Title: Gasterosteus aculeatus G3NR25 (Sushi domain-containing protein)

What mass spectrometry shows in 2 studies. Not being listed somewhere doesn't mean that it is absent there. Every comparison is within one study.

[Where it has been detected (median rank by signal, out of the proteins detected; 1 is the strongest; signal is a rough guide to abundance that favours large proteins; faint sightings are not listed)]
* body cavity fluid [#21 of 150 (1 study)]
* body cavity fluid (Gasterosteus aculeatus with Schistocephalus solidus) [#25 of 180 (1 study)]
* gill [#530 of 1200 (1 study)]